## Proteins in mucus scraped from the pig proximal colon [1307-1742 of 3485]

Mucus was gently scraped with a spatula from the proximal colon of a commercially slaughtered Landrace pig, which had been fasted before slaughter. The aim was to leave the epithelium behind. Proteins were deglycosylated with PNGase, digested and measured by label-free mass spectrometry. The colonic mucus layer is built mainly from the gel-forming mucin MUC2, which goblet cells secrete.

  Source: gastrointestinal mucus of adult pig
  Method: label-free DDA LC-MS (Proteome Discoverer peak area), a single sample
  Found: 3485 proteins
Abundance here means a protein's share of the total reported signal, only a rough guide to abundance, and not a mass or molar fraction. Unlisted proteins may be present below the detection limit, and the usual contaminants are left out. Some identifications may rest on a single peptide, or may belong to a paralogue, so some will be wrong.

| gene name | name | share (ppm) |
| --- | --- | --- |
| SRP72 | Signal recognition particle subunit SRP72 | 62 |
| NUP93 | Nuclear pore complex protein Nup93 | 62 |
| TRANK1 | Tetratricopeptide repeat and ankyrin repeat containing 1 | 62 |
| DAZAP1 | DAZ associated protein 1 | 62 |
| CAPNS1 | Calpain small subunit 1 | 62 |
| NT5C | 5', 3'-nucleotidase, cytosolic | 62 |
| QDPR | Dihydropteridine reductase | 62 |
| ACP2 | Uncharacterized protein | 62 |
| GATD3A | Glutamine amidotransferase class 1 domain containing 3 | 62 |
| KRAS | GTPase KRas isoform X2 | 61 |
| LHPP | Phospholysine phosphohistidine inorganic pyrophosphate phosphatase | 61 |
| RPS21 | Small ribosomal subunit protein eS21 | 61 |
| NCALD | Neurocalcin delta | 61 |
| LARP4 | La ribonucleoprotein domain family member 4 | 61 |
| DHODH | Dihydroorotate dehydrogenase (quinone), mitochondrial | 61 |
| SMAP2 | Small ArfGAP2 | 61 |
| MRPL30 | 39S ribosomal protein L30, mitochondrial | 61 |
| ATP6V0A1 | ATPase H+ transporting V0 subunit a1 | 61 |
| FUCA1 | Alpha-L-fucosidase | 61 |
| SLC25A11 | Mitochondrial 2-oxoglutarate/malate carrier protein isoform 1 | 61 |
| GTF2I | General transcription factor IIi | 61 |
| CASC4 | Cancer susceptibility 4 | 60 |
| EPS8L2 | EPS8 like 2 | 60 |
| B3GALT5 | Hexosyltransferase | 60 |
| CYB5B | Cytochrome b5 heme-binding domain-containing protein | 60 |
| QARS | Glutamine--tRNA ligase | 60 |
| NDUFB8 | NADH dehydrogenase [ubiquinone] 1 beta subcomplex subunit 8, mitochondrial | 60 |
| AP3M1 | Adaptor related protein complex 3 subunit mu 1 | 60 |
| B3GNT3 | Hexosyltransferase | 60 |
| RAB27A | Ras-related protein Rab-27A | 60 |
| SLC9A3R1 | Na(+)/H(+) exchange regulatory cofactor NHE-RF | 60 |
| MCT7 | Tryptase | 60 |
| HSPB6 | Heat shock protein family B (small) member 6 | 60 |
| SF3B2 | Splicing factor 3b subunit 2 | 59 |
| ACADM | Medium-chain-specific acyl-CoA dehydrogenase, mitochondrial | 59 |
| SEC22B | SEC22 homolog B, vesicle trafficking protein (gene/pseudogene) | 59 |
| FGD4 | Uncharacterized protein | 59 |
| EIF3J | Eukaryotic translation initiation factor 3 subunit J | 59 |
| CD61 | Integrin beta | 59 |
| CYFIP2 | Cytoplasmic FMR1-interacting protein | 59 |
| MRPL40 | Uncharacterized protein | 59 |
| COMT | Catechol O-methyltransferase | 59 |
| RAD23A | RAD23 homolog A, nucleotide excision repair protein | 58 |
| TOP2B | Uncharacterized protein | 58 |
| NOP56 | NOP56 ribonucleoprotein | 58 |
| MRPL12 | Mitochondrial ribosomal protein L12 | 58 |
| PDCD4 | Programmed cell death 4 | 58 |
| FAM83H | Family with sequence similarity 83 member H | 58 |
| PSMC2 | AAA domain-containing protein | 58 |
| HK2 | Hexokinase-2 | 58 |
| TJP2 | Uncharacterized protein | 58 |
| DPM1 | Dolichol-phosphate mannosyltransferase subunit 1 | 58 |
| MRPL20 | 39S ribosomal protein L20, mitochondrial isoform 1 | 57 |
| ADK | Adenosine kinase | 57 |
| C1QC | Complement C1q C chain | 57 |
| LPCAT3 | Lysophosphatidylcholine acyltransferase 3 | 57 |
| ENOPH1 | Enolase-phosphatase 1 | 57 |
| PEA15 | Proliferation and apoptosis adaptor protein 15 | 57 |
| MTA2 | Metastasis associated 1 family member 2 | 57 |
| FGA | Fibrinogen alpha chain | 57 |
| MCM4 | DNA helicase | 57 |
| TWF1 | Twinfilin actin binding protein 1 | 57 |
| HPRT1 | Hypoxanthine-guanine phosphoribosyltransferase | 57 |
| SMC1A | Structural maintenance of chromosomes protein | 57 |
| F13A1 | Coagulation factor XIII A chain | 57 |
| CAB39L | Calcium binding protein 39 like | 56 |
| RASSF4 | Ras association domain family member 4 | 56 |
| PLPBP | Pyridoxal phosphate homeostasis protein | 56 |
| ESYT2 | Extended synaptotagmin 2 | 56 |
| CPOX | Uncharacterized protein | 56 |
| NCLN | Nicalin | 56 |
| SNX9 | Sorting nexin | 56 |
| GBA2 | Non-lysosomal glucosylceramidase | 56 |
| GSDMD | Gasdermin D | 56 |
| LOC100522551 | Sulfotransferase | 56 |
| CAST | Calpastatin | 56 |
| IPO5 | Uncharacterized protein | 56 |
| PSMD14 | 26S proteasome non-ATPase regulatory subunit 14 | 56 |
| RTN4 | Reticulon 4 | 56 |
| ALG12 | Mannosyltransferase | 56 |
| GAK | Cyclin G associated kinase | 56 |
| GMPPA | Mannose-1-phosphate guanylyltransferase regulatory subunit alpha | 55 |
| ESD | S-formylglutathione hydrolase | 55 |
| MCM3 | DNA helicase | 55 |
| DOCK2 | Dedicator of cytokinesis 2 | 55 |
| EHD4 | EH domain containing 4 | 55 |
| ADH1C | Uncharacterized protein | 55 |
| IMPA1 | Inositol monophosphatase 1 | 55 |
| NUP50 | Nucleoporin 50 | 55 |
| ZFR | Zinc finger RNA binding protein | 55 |
| SLC35B2 | Solute carrier family 35 member B2 | 54 |
| GYS1 | Uncharacterized protein | 54 |
| HSDL1 | Hydroxysteroid dehydrogenase like 1 | 54 |
| GMFG | Glia maturation factor | 54 |
| DHRS7B | Dehydrogenase/reductase 7B | 54 |
| S100A12 | Protein S100-A12 | 54 |
| HERC6 | HECT and RLD domain containing E3 ubiquitin protein ligase family member 6 | 54 |
| LOC106510200 | Glutathione S-transferase | 54 |
| A0A286ZNH2 | Glutathione S-transferase | 54 |
| A0A5G2R7F0 | Glutathione S-transferase | 54 |
| ABCB7 | ATP binding cassette subfamily B member 7 | 54 |
| TKFC | Triokinase/FMN cyclase | 54 |
| ACAD9 | Acyl-CoA dehydrogenase family member 9 | 54 |
| PSMC6 | Proteasome 26S subunit, ATPase 6 | 54 |
| PPID | Peptidylprolyl isomerase D | 54 |
| RETNLB | Resistin-like beta | 54 |
| SORD | Sorbitol dehydrogenase | 54 |
| LIPA | Lipase A, lysosomal acid type | 54 |
| GMPR | Uncharacterized protein | 53 |
| LIMA1 | LIM domain and actin-binding protein 1 | 53 |
| KPNA6 | Importin subunit alpha | 53 |
| C4BPA | Uncharacterized protein | 53 |
| DPP7 | Dipeptidyl peptidase 7 | 53 |
| DSC2 | Desmocollin 2 | 53 |
| GRPEL1 | GrpE protein homolog | 53 |
| TMPRSS4 | Transmembrane serine protease 4 | 53 |
| EDC4 | Enhancer of mRNA decapping 4 | 53 |
| MCU | Mitochondrial calcium uniporter | 52 |
| HELZ2 | Helicase with zinc finger 2 | 52 |
| CD38 | Uncharacterized protein | 52 |
| TMEM70 | Transmembrane protein 70 | 52 |
| TMED3 | Transmembrane p24 trafficking protein 3 | 52 |
| ATP6V1F | V-type proton ATPase subunit F | 52 |
| ZER1 | Protein zer-1 homolog isoform X1 | 52 |
| FHL1 | Four and a half LIM domains 1 | 52 |
| MRPS12 | 28S ribosomal protein S12, mitochondrial | 52 |
| PML | Promyelocytic leukemia | 52 |
| CENPV | Centromere protein V | 52 |
| TCIRG1 | T cell immune regulator 1, ATPase H+ transporting V0 subunit a3 | 52 |
| CHID1 | Chitinase domain containing 1 | 52 |
| STK38L | Non-specific serine/threonine protein kinase | 52 |
| HTRA2 | HtrA serine peptidase 2 | 52 |
| FAR1 | Fatty acyl-CoA reductase | 52 |
| TRIM16 | Uncharacterized protein | 52 |
| BCAT1 | Branched-chain-amino-acid aminotransferase | 51 |
| RPIA | Ribose-5-phosphate isomerase | 51 |
| SCCPDH | Uncharacterized protein | 51 |
| NSFL1C | NSFL1 cofactor | 51 |
| ATP6V1D | ATPase H+ transporting V1 subunit D | 51 |
| AOC1 | Diamine oxidase [copper-containing] | 51 |
| FUBP1 | Far upstream element binding protein 1 | 51 |
| USP7 | Ubiquitin specific peptidase 7 | 51 |
| HNRNPUL1 | Heterogeneous nuclear ribonucleoprotein U like 1 | 51 |
| ZC3HAV1 | Zinc finger CCCH-type antiviral protein 1 isoform 1 | 51 |
| ITPA | Inosine triphosphatase | 51 |
| ACIN1 | Apoptotic chromatin condensation inducer 1 | 51 |
| UQCR10 | Ubiquinol-cytochrome c reductase complex | 51 |
| FEN1 | Flap endonuclease 1 | 50 |
| CXADR | Uncharacterized protein | 50 |
| FUNDC2 | FUN14 domain-containing protein 2 | 50 |
| PDXK | Pyridoxal kinase | 50 |
| NUP155 | Nucleoporin 155 | 50 |
| HCLS1 | Hematopoietic cell-specific Lyn substrate 1 | 50 |
| SLC9A3 | Solute carrier family 9 member A3 | 50 |
| MAP2K7 | Dual specificity mitogen-activated protein kinase kinase 7 isoform 1 | 50 |
| PZP | Uncharacterized protein | 50 |
| B4GALT5 | Beta-1,4-galactosyltransferase 5 | 50 |
| LOC100523670 | IF rod domain-containing protein | 50 |
| LOC100621639 | IF rod domain-containing protein | 50 |
| HRG | Uncharacterized protein | 50 |
| PGM2 | Phosphoglucomutase 2 | 50 |
| MT-ND2 | NADH-ubiquinone oxidoreductase chain 2 | 50 |
| GNAQ | Guanine nucleotide-binding protein G(q) subunit alpha | 49 |
| RNPEP | Aminopeptidase B isoform a | 49 |
| YKT6 | Uncharacterized protein | 49 |
| TXNIP | Thioredoxin-interacting protein | 49 |
| DNAJA1 | DnaJ homolog subfamily A member 1 isoform 1 | 49 |
| S100A2 | Protein S100 | 49 |
| PSAP | Prosaposin | 49 |
| BPNT2 | Golgi-resident adenosine 3',5'-bisphosphate 3'-phosphatase | 49 |
| SLC26A3 | Solute carrier family 26 member 3 | 49 |
| CSK | Tyrosine-protein kinase | 49 |
| OAS1 | 2'-5'-oligoadenylate synthase 1 | 49 |
| COPZ1 | Coatomer protein complex subunit zeta 1 | 49 |
| EIF4G2 | Eukaryotic translation initiation factor 4 gamma 2 | 49 |
| UBD | Uncharacterized protein | 49 |
| ACOT4 | Acyl-CoA thioesterase 4 | 48 |
| PRKCA | Protein kinase C alpha | 48 |
| A0A287AEV6 | Uncharacterized protein | 48 |
| TMPPE | Transmembrane protein with metallophosphoesterase domain | 48 |
| MARK2 | Non-specific serine/threonine protein kinase | 48 |
| ERLEC1 | Endoplasmic reticulum lectin 1 | 48 |
| FAH | Fumarylacetoacetase | 48 |
| WDR13 | WD repeat domain 13 | 48 |
| COQ9 | Coenzyme Q9 | 48 |
| RAD23B | RAD23 homolog B, nucleotide excision repair protein | 48 |
| ITGAM |  | 48 |
| CAD | Carbamoyl-phosphate synthetase 2, aspartate transcarbamylase, and dihydroorotase | 48 |
| LPXN | Leupaxin | 48 |
| ANO9 | Anoctamin | 48 |
| DHX58 | DExH-box helicase 58 | 48 |
| NDUFAF7 | Protein arginine methyltransferase NDUFAF7 | 48 |
| EPB41L2 | Erythrocyte membrane protein band 4.1 like 2 | 48 |
| GIMAP4 | GTPase IMAP family member 4 | 47 |
| EIF5B | Eukaryotic translation initiation factor 5B | 47 |
| TPD52 | Tumor protein D52 isoform 5 | 47 |
| ABCF1 | ATP-binding cassette sub-family F member 1 | 47 |
| OTUB1 | Ubiquitin thioesterase | 47 |
| SORL1 | Sortilin related receptor 1 | 47 |
| RAP2A | Ras-related protein Rap-2a | 47 |
| ARL1 | ADP ribosylation factor like GTPase 1 | 47 |
| CDK7 | Cyclin dependent kinase 7 | 47 |
| CCDC47 | Coiled-coil domain containing 47 | 47 |
| SEC23IP | SEC23 interacting protein | 47 |
| TRIP12 | Thyroid hormone receptor interactor 12 | 47 |
| ISOC1 | Isochorismatase domain containing 1 | 47 |
| RMDN3 | Regulator of microtubule dynamics 3 | 47 |
| PCCA | Propionyl-CoA carboxylase alpha chain, mitochondrial | 47 |
| TPR | Translocated promoter region, nuclear basket protein | 47 |
| COL18A1 | Collagen type XVIII alpha 1 chain | 47 |
| PUF60 | Poly(U) binding splicing factor 60 | 47 |
| TCEA1 | Transcription elongation factor A1 | 47 |
| BCAS1 | Breast carcinoma amplified sequence 1 | 46 |
| FBLN1 | Fibulin-1 | 46 |
| DRG1 | Developmentally-regulated GTP-binding protein 1 | 46 |
| FBL | Fibrillarin | 46 |
| DPP3 | Dipeptidyl peptidase 3 | 46 |
| PSMD11 | Proteasome 26S subunit, non-ATPase 11 | 46 |
| TTC22 | FAD-binding PCMH-type domain-containing protein | 46 |
| TRADD | TNFRSF1A associated via death domain | 46 |
| LYN | Tyrosine-protein kinase | 46 |
| CPT1A | Uncharacterized protein | 46 |
| GSPT1 | Eukaryotic peptide chain release factor GTP-binding subunit ERF3A isoform 1 | 46 |
| ENO3 | Beta-enolase | 46 |
| LAMP2 | Uncharacterized protein | 46 |
| CLU | Clusterin | 46 |
| HMGN1 | Uncharacterized protein | 46 |
| DIAPH1 | Diaphanous related formin 1 | 46 |
| GOT2 | Aspartate aminotransferase | 45 |
| TNPO3 | Transportin 3 | 45 |
| CHP2 | Calcineurin like EF-hand protein 2 | 45 |
| UGGT1 | UDP-glucose glycoprotein glucosyltransferase 1 | 45 |
| MT-ATP6 | ATP synthase F(0) complex subunit a | 45 |
| ACAT1 | Acetyl-CoA acetyltransferase 1 | 45 |
| AP1M2 | AP-1 complex subunit mu-2 | 45 |
| DCXR | Dicarbonyl and L-xylulose reductase | 45 |
| MX1 | Interferon-induced GTP-binding protein Mx1 | 45 |
| PRPF18 | SFM domain-containing protein | 45 |
| MCM5 | Minichromosome maintenance complex component 5 | 45 |
| GNAI3 | G protein subunit alpha i3 | 45 |
| RNPS1 | RNA binding protein with serine rich domain 1 | 45 |
| FARSB | B5 domain-containing protein | 45 |
| BUD31 | BUD31 homolog | 45 |
| PTCD3 | Pentatricopeptide repeat domain 3 | 45 |
| PLGRKT | Plasminogen receptor with a C-terminal lysine | 45 |
| MTA1 | Metastasis associated 1 | 45 |
| BRK1 | BRICK1 subunit of SCAR/WAVE actin nucleating complex | 45 |
| NPL | N-acetylneuraminate lyase | 45 |
| RAB27B | RAB27B, member RAS oncogene family | 45 |
| OGFR | Opioid growth factor receptor | 45 |
| SMARCA2 | SWI/SNF related, matrix associated, actin dependent regulator of chromatin, subfamily a, member 2 | 45 |
| UPF1 | UPF1 RNA helicase and ATPase | 45 |
| MME | Neprilysin | 45 |
| APPL2 | Adaptor protein, phosphotyrosine interacting with PH domain and leucine zipper 2 | 44 |
| SRP68 | Signal recognition particle 68 | 44 |
| PLCG2 | 1-phosphatidylinositol 4,5-bisphosphate phosphodiesterase gamma | 44 |
| MMUT | Methylmalonyl-CoA mutase, mitochondrial | 44 |
| F9 | Coagulation factor IX | 44 |
| GPS1 | G protein pathway suppressor 1 | 44 |
| PPIH | Peptidylprolyl isomerase H | 44 |
| BCKDHA | 2-oxoisovalerate dehydrogenase subunit alpha | 44 |
| LNPEP | Uncharacterized protein | 44 |
| ABCB6 | ATP binding cassette subfamily B member 6 (Langereis blood group) | 44 |
| CASP8 | Caspase-8 | 44 |
| B3GNT6 | Hexosyltransferase | 44 |
| SMARCA5 | SWI/SNF related, matrix associated, actin dependent regulator of chromatin, subfamily a, member 5 | 44 |
| CASP7 | Caspase 7 | 43 |
| DEK | DEK proto-oncogene | 43 |
| GOT1 | Aspartate aminotransferase, cytoplasmic | 43 |
| SLC22A18 | Solute carrier family 22 member 18 | 43 |
| CRAT | Carnitine O-acetyltransferase | 43 |
| LAD1 | Uncharacterized protein | 43 |
| EML2 | EMAP like 2 | 43 |
| TRPV2 | Transient receptor potential cation channel subfamily V member 2 | 43 |
| BAIAP2L1 | BAI1 associated protein 2 like 1 | 43 |
| TMEM263 | Transmembrane protein 263 | 43 |
| HSD17B2 | Estradiol 17-beta-dehydrogenase 2 | 43 |
| SNX5 | PX domain-containing protein | 43 |
| ARPC5L | Uncharacterized protein | 43 |
| GOLGB1 | Golgin B1 | 43 |
| TM9SF2 | Transmembrane 9 superfamily member | 43 |
| PARP4 | Poly(ADP-ribose) polymerase family member 4 | 43 |
| RPL30 | 60S ribosomal protein L30 | 42 |
| EML4 | EMAP like 4 | 42 |
| CRKL | CRK like proto-oncogene, adaptor protein | 42 |
| SLC43A3 | Solute carrier family 43 member 3 | 42 |
| SMPDL3A | Acid sphingomyelinase-like phosphodiesterase | 42 |
| TRPM4 | Transient receptor potential cation channel subfamily M member 4 | 42 |
| MALSU1 | Mitochondrial assembly of ribosomal large subunit 1 | 42 |
| ITGB2 | Integrin beta | 42 |
| POLDIP2 | DNA polymerase delta interacting protein 2 | 42 |
| DTNBP1 | Uncharacterized protein | 42 |
| PCK2 | Phosphoenolpyruvate carboxykinase 2, mitochondrial | 42 |
| BCAP29 | B cell receptor associated protein 29 | 42 |
| MPO | Myeloperoxidase | 42 |
| PEF1 | Penta-EF-hand domain containing 1 | 42 |
| ALDH6A1 | Aldehyde dehydrogenase 6 family member A1 | 42 |
| NDUFAF5 | NADH:ubiquinone oxidoreductase complex assembly factor 5 | 42 |
| STMN1 | Stathmin | 42 |
| DNAJC13 | DnaJ heat shock protein family (Hsp40) member C13 | 42 |
| PGAM5 | PGAM family member 5, mitochondrial serine/threonine protein phosphatase | 41 |
| CSNK1A1 | Casein kinase I isoform alpha | 41 |
| MCM7 | DNA replication licensing factor MCM7 | 41 |
| NOSIP | Nitric oxide synthase interacting protein | 41 |
| PDLIM5 | PDZ and LIM domain 5 | 41 |
| OS9 | OS9 endoplasmic reticulum lectin | 41 |
| AIMP2 | Uncharacterized protein | 41 |
| CHMP1A | Uncharacterized protein | 41 |
| ECPAS | Ecm29 proteasome adaptor and scaffold | 41 |
| STXBP2 | Syntaxin-binding protein 2 | 41 |
| DHRS4 | Dehydrogenase/reductase SDR family member 4 | 41 |
| ALDH1A3 | Aldehyde dehydrogenase 1 family member A3 | 41 |
| STK39 | Serine/threonine kinase 39 | 41 |
| RBBP7 | RB binding protein 7, chromatin remodeling factor | 41 |
| IER3IP1 | Immediate early response 3 interacting protein 1 | 41 |
| QSOX1 | Sulfhydryl oxidase | 41 |
| TECR | S5A_REDUCTASE domain-containing protein | 41 |
| CD9 | Tetraspanin | 41 |
| MICOS13 | MICOS complex subunit MIC13 | 41 |
| CCDC43 | Coiled-coil domain containing 43 | 41 |
| SCAMP3 | Secretory carrier-associated membrane protein | 41 |
| CFI | Uncharacterized protein | 41 |
| SRPRB | SRP receptor subunit beta | 41 |
| RETREG3 | Reticulophagy regulator 3 | 41 |
| PEX19 | Uncharacterized protein | 41 |
| CHGA | Chromogranin-A | 40 |
| EIF4G3 | Eukaryotic translation initiation factor 4 gamma 3 | 40 |
| POLR2E | RNA polymerase II subunit E | 40 |
| OSBPL10 | Oxysterol-binding protein | 40 |
| OSBPL11 | Oxysterol-binding protein | 40 |
| NAA15 | N(alpha)-acetyltransferase 15, NatA auxiliary subunit | 40 |
| ZNF568 | Zinc finger protein 568 isoform 1 | 40 |
| NDUFA11 | NADH dehydrogenase ubiquinone 1 alpha subcomplex subunit 11 | 40 |
| CYP51A1 | Lanosterol 14-alpha demethylase | 40 |
| LLGL2 | LLGL scribble cell polarity complex component 2 | 40 |
| TMTC3 | Transmembrane O-mannosyltransferase targeting cadherins 3 | 40 |
| SUN1 | Sad1 and UNC84 domain containing 1 | 40 |
| ALDH7A1 | Aldehyde dehydrogenase 7 family member A1 | 40 |
| STK19 | Serine/threonine kinase 19 | 40 |
| TMX1 | Thioredoxin-related transmembrane protein 1 | 40 |
| DCTN3 | Dynactin subunit 3 | 40 |
| NSUN2 | NOP2/Sun RNA methyltransferase 2 | 40 |
| SMARCA4 | SWI/SNF related, matrix associated, actin dependent regulator of chromatin, subfamily a, member 4 | 39 |
| PACSIN2 | Protein kinase C and casein kinase substrate in neurons 2 | 39 |
| CPPED1 | Serine/threonine-protein phosphatase CPPED1 | 39 |
| SNRPF | Sm domain-containing protein | 39 |
| UBAP2L | Ubiquitin associated protein 2 like | 39 |
| MPDU1 | Mannose-P-dolichol utilization defect 1 protein isoform 1 | 39 |
| GSS | Glutathione synthetase | 39 |
| SP3 | Sp3 transcription factor | 39 |
| ABCC1 | ATP binding cassette subfamily C member 1 | 39 |
| SEC24A | Protein transport protein Sec24A isoform 1 | 39 |
| HNMT | Histamine N-methyltransferase isoform 1 | 39 |
| USP39 | Ubiquitin specific peptidase 39 | 39 |
| ATP13A1 | Cation-transporting ATPase | 39 |
| EXOC1 | Exocyst complex component 1 | 39 |
| BABAM2 | BRISC and BRCA1 A complex member 2 | 39 |
| RFK | Riboflavin kinase | 39 |
| C11orf54 | Chromosome 11 open reading frame 54 | 39 |
| ENPP4 | Ectonucleotide pyrophosphatase/phosphodiesterase 4 | 39 |
| KLC4 | Kinesin light chain 4 | 39 |
| SHMT1 | Serine hydroxymethyltransferase 1 | 38 |
| ABHD6 | Abhydrolase domain containing 6 | 38 |
| CTSS | Cathepsin S | 38 |
| A0A286ZNZ5 | Uncharacterized protein | 38 |
| B4GALT1 | Beta-1,4-galactosyltransferase 1 | 38 |
| DDX60 | DExD/H-box helicase 60 | 38 |
| BID | BH3-interacting domain death agonist | 38 |
| ABCB1 | Uncharacterized protein | 38 |
| TRNT1 | tRNA nucleotidyl transferase 1 | 38 |
| NIPSNAP2 | Nipsnap homolog 2 | 38 |
| PRMT5 | Protein arginine N-methyltransferase 5 | 38 |
| OSBP | Oxysterol-binding protein | 38 |
| CTR9 | CTR9 homolog, Paf1/RNA polymerase II complex component | 38 |
| MRPS9 | 28S ribosomal protein S9, mitochondrial | 38 |
| TMX2 | Thioredoxin related transmembrane protein 2 | 38 |
| WDR61 | WD repeat domain 61 | 38 |
| COL1A1 | Collagen type I alpha 1 chain | 38 |
| PSMD1 | 26S proteasome non-ATPase regulatory subunit 1 | 38 |
| PNP | Purine nucleoside phosphorylase | 38 |
| ACTL6A | Actin like 6A | 38 |
| FCGRT | Fc fragment of IgG receptor and transporter | 38 |
| PLEKHA6 | Pleckstrin homology domain containing A6 | 38 |
| CEL | Carboxylic ester hydrolase | 37 |
| SAP18 | Histone deacetylase complex subunit SAP18 | 37 |
| MFSD10 | Major facilitator superfamily domain containing 10 | 37 |
| CNNM4 | Cyclin and CBS domain divalent metal cation transport mediator 4 | 37 |
| GADD45GIP1 | GADD45G interacting protein 1 | 37 |
| CHORDC1 | Cysteine and histidine-rich domain-containing protein 1 | 37 |
| SSR4 | Signal sequence receptor subunit 4 | 37 |
| AHSA1 | Activator of HSP90 ATPase activity 1 | 37 |
| TRMT112 | Multifunctional methyltransferase subunit TRM112-like protein isoform X1 | 37 |
| CNOT1 | CCR4-NOT transcription complex subunit 1 | 37 |
| PAF1 | PAF1 homolog, Paf1/RNA polymerase II complex component | 37 |
| OXSR1 | Serine/threonine-protein kinase OSR1 | 37 |
| CDX2 | Homeobox domain-containing protein | 37 |
| COL17A1 | Collagen type XVII alpha 1 chain | 37 |
| ARRB2 | Arrestin beta 2 | 37 |
| TXNL1 | Thioredoxin like 1 | 37 |
| ATP6V1H | V-type proton ATPase subunit H | 37 |
| RFTN1 | Raftlin, lipid raft linker 1 | 37 |
| UBR4 | Ubiquitin protein ligase E3 component n-recognin 4 | 37 |
| MRPL38 | 39S ribosomal protein L38, mitochondrial | 37 |
| EIF4H | Uncharacterized protein | 37 |
| FAM98A | Family with sequence similarity 98 member A | 37 |
| LOC100513346 | Coronin | 37 |
| CDCP1 | CUB domain containing protein 1 | 37 |
| SEC62 | Translocation protein SEC62 | 37 |
| IARS2 | Isoleucine--tRNA ligase, mitochondrial | 37 |
| ERP44 | Uncharacterized protein | 36 |
| FGG | Fibrinogen gamma chain | 36 |
| PTGFRN | Prostaglandin F2 receptor inhibitor | 36 |
| PYCR3 | Pyrroline-5-carboxylate reductase | 36 |
| ECHS1 | Enoyl-CoA hydratase, mitochondrial | 36 |
| CAMK2G | Calcium/calmodulin dependent protein kinase II gamma | 36 |
| C7 | Complement component C7 | 36 |
| PLAA | Phospholipase A2 activating protein | 36 |
| ARFGAP1 | Uncharacterized protein | 36 |
| GBA | Glucosylceramidase | 36 |
| RBBP4 | Histone-binding protein RBBP4 | 36 |
| DNAJC8 | DnaJ heat shock protein family (Hsp40) member C8 | 36 |
| UBE2M | Ubiquitin conjugating enzyme E2 M | 36 |
| GPR15LG | Protein GPR15LG | 36 |
| OSBPL8 | Oxysterol binding protein like 8 | 36 |
| WDR3 | WD repeat domain 3 | 36 |
| OSTF1 | Osteoclast-stimulating factor 1 | 36 |
| NDUFA6 | NADH dehydrogenase [ubiquinone] 1 alpha subcomplex subunit 6 | 36 |
| LOC100622780 | Thymopoietin | 36 |
| PAFAH1B3 | Platelet activating factor acetylhydrolase 1b catalytic subunit 3 | 36 |
| PSMD5 | Proteasome 26S subunit, non-ATPase 5 | 36 |
| PPP1R9A | Protein phosphatase 1 regulatory subunit 9A | 36 |
| ASL | Uncharacterized protein | 35 |
| GAPVD1 | GTPase activating protein and VPS9 domains 1 | 35 |
| ITGA3 | Integrin subunit alpha 3 | 35 |
| SEC31A | SEC31 homolog A, COPII coat complex component | 35 |
| CALD1 | Caldesmon 1 | 35 |